Sgce, Epsilon-sarcoglycan in Mus musculus [O70258]

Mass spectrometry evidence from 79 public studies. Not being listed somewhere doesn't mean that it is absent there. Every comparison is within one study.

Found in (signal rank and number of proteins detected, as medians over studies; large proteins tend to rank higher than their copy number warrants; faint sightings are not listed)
- superior mesenteric artery: rank 260 of 2400 (1 study)
- adipose tissue: rank 600 of 6500 (1 study)
- thoracic aorta: rank 750 of 7900 (1 study)
- peripheral nerve: rank 480 of 2900 (1 study)
- colon (Mus musculus with Citrobacter rodentium): rank 800 of 4700 (1 study)
- aorta: rank 720 of 2800 (6 studies, 36 to 1000)
- gonadal adipose tissue: rank 1100 of 6400 (1 study)
- cerebrospinal fluid: rank 630 of 1900 (4 studies, 550 to 780)
- sciatic nerve: rank 1100 of 5500 (6 studies, 540 to 1200)
- subcutaneous adipose tissue: rank 1300 of 6200 (2 studies, 1100 to 1500)
- nucleus pulposus: rank 1100 of 4300 (1 study)
- epididymal white adipose tissue: rank 1300 of 6200 (3 studies, 1000 to 2000)
- aortic root: rank 870 of 2400 (1 study)
- dorsal root ganglion: rank 1800 of 7900 (3 studies, 1500 to 2000)
- visceral adipose tissue: rank 1600 of 6300 (2 studies, 1500 to 1700)
- subcutaneous white adipose tissue: rank 1600 of 6100 (3 studies, 1400 to 1700)
- colon: rank 1900 of 6100 (4 studies, 1800 to 3800)
- stomach: rank 2300 of 7700 (3 studies, 1900 to 4600)
- large intestine: rank 2200 of 7300 (1 study)
- brown adipose tissue: rank 2200 of 5300 (6 studies, 1200 to 2800)
- gonadal white adipocytes: rank 2600 of 7600 (1 study)
- lung: rank 2800 of 7400 (8 studies, middle half 2500 to 3800)
- right atrium: rank 2700 of 5500 (2 studies, 2500 to 3000)
- embryonic fibroblasts: rank 3400 of 8200 (5 studies, 2600 to 5600)
- intestine: rank 3100 of 6200 (2 studies, 2900 to 3300)
- small intestine: rank 3100 of 6000 (2 studies, 2900 to 3200)
- cardiomyocytes: rank 3100 of 5500 (1 study)
- heart left ventricle: rank 3100 of 5100 (1 study)
- lung fibroblasts: rank 3700 of 7100 (1 study)
- jejunum: rank 3900 of 7600 (2 studies, 2000 to 5800)
- cardiac outflow tract: rank 3500 of 6200 (1 study)
- left atrium: rank 3400 of 5300 (2 studies, 3200 to 3600)
- calvarial osteoblasts: rank 3400 of 4800 (1 study)
- spleen: rank 4500 of 8200 (4 studies, 4100 to 4600)
- fibroblasts: rank 4400 of 7900 (1 study)
- paw skin: rank 4200 of 6900 (2 studies, 4100 to 4300)
- ovary: rank 4900 of 7900 (1 study)

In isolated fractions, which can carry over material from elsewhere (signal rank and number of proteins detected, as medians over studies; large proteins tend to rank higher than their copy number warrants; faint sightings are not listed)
- B16-F1R2 cells, extracellular vesicles: rank 190 of 1500 (1 study)
- B16-F10 cells, extracellular vesicles: rank 190 of 1500 (1 study)
- B16-F1 cells, extracellular vesicles: rank 210 of 1500 (1 study)
- gonadal white adipocytes, culture medium: rank 740 of 6900 (1 study)

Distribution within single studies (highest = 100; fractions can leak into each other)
- right atrium 100, left atrium 62, right ventricle 14
- gonadal adipose tissue 100, subcutaneous white adipose tissue 72, stomach 45, large intestine 39, down to brain 8
- sciatic nerve 100, dorsal root ganglion 33, paw skin 7, dorsal spinal cord 3

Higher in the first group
- adenine-induced chronic kidney disease vs control diet, both vehicle-treated [tibial bone marrow of adult male C57BL/6JCrl mice]: 1.5x (n=5)
- treated vs untreated [distal colon of mice]: 1.6x (n=8)
- CYLD-deficient vs wild-type, day 3 of reprogramming [mouse embryonic fibroblasts and early iPSC colonies during reprogramming with Yamanaka factors]: quantified only in KO day 3 (n=3)
- AAV wild-type Rbm20 vs PBS, in wild-type mice [hearts of mice]: 1.6x (n=4)
- Rbm20-R636Q homozygous (DCM) vs wild type, both given PBS [hearts of mice]: 1.6x (n=4)
- high-fat diet-induced obesity vs chow-fed control [inguinal white adipose tissue of adult male C57BL/6J mice]: 1.9x (n=5)
- osmotic stress (sucrose 450 mosm/L, 24 h) vs control medium, both Bpgm knockdown [mouse embryonic fibroblast (MEF) cells]: 2.5x (n=5)
- Ndufs4 knockout vs non-targeting control [allograft tumors of mouse melanoma cells grown in C57BL/6 mice]: 1.5x (n=4)
- Pkp2 conditional knockout vs control [right ventricle of mice]: 1.8x (n=5)
- 14-week-old vs 4-week-old females [sciatic nerve of C57BL/6J mice]: 1.7x (n=3)
- 4 weeks vs 1 week of age [spleen of C57BL/6J mice]: quantified only in 4 weeks (n=10)
- 8 weeks vs 4 weeks of age [spleen of C57BL/6J mice]: 1.7x (n=10)

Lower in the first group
- high-fat diet vs normal chow diet [aorta arch of adult male Ldlr-/- mice]: 1.6x (n=5)
- angiotensin II infusion vs saline [aorta segments of adult male Apoe-/- mice]: 2.1x (n=48)
- angiotensin II infusion vs saline [aorta segments of adult male Ldlr-/- mice]: 1.7x (n=48)
- high-fat diet vs regular chow diet, 3 months [aorta of Ldlr-deficient mice]: 1.5x (n=4)
- high-fat diet vs regular chow diet, 6 months [aorta of Ldlr-deficient mice]: 2.4x (n=4)
- germline Ucp1 knockout vs wild type [brown adipose tissue of adult mice]: 1.5x (n=8)
- Emc3 knockout vs floxed control [brown adipose tissue of mice]: 1.7x (n=3)
- day 3 vs day 0 of reprogramming, CYLD-deficient [mouse embryonic fibroblasts and early iPSC colonies during reprogramming with Yamanaka factors]: 2.3x (n=3)
- 8 weeks high-fat diet vs 8 weeks regular chow [epididymal visceral white adipose tissue of mice]: 6.3x (n=5)
- 4 weeks high-fat diet then 4 weeks chow vs 8 weeks regular chow [epididymal visceral white adipose tissue of mice]: 5.6x (n=5)
- medium from Atg7 knockout adipocytes vs medium from wild type adipocytes, both on high-fat diet [medium conditioned for 24 h by gonadal white adipose tissue adipocytes from high-fat-diet-fed mice]: 6.5x (n=4)
- Coxiella burnetii infection vs uninfected [extracellular vesicles from J774 mouse macrophage cultures]: 1.7x
- BB94 vs DMSO [conditioned medium of cultured pancreatic cancer cells derived from KPCP mouse tumors]: quantified only in DMSO (n=3)
- smooth muscle-specific LRP1 knockout vs wild type [superior mesenteric artery of 14-week-old mice]: 2.1x (n=4)

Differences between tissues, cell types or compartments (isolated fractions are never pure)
- dorsal spinal cord vs dorsal root ganglia [Mus musculus]: 11x lower (n=6)
- lung vs liver, ZT7 [Mus musculus nuclear extract]: quantified only in Lung ZT7 (n=3)
- lung vs liver, ZT10 [Mus musculus nuclear extract]: quantified only in Lung ZT10 (n=3)
- right atrium vs right ventricle [heart tissue of mice]: 6.7x higher (n=3)

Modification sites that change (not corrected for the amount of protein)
- S363 phosphorylation (O70258): TNF vs untreated, both insulin-stimulated [mouse 3T3-L1 adipocytes differentiated in culture]: 2.5x higher (n=4)